== small monomeric GTPase (JEQ12_011270), Ovis aries ==

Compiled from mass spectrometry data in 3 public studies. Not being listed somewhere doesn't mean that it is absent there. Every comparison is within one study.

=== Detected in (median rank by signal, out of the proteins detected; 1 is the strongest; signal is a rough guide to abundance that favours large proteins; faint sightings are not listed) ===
- lymphatic muscle cells — #240 of 770 (1 study)
- liver — #1500 of 4800 (1 study)

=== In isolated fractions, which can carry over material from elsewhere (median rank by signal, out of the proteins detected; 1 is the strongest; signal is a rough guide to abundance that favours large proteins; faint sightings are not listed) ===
- amniotic epithelial cells, culture medium — #390 of 2400 (1 study)
- amniotic epithelial cells, microvesicle-depleted culture medium — #530 of 2100 (1 study)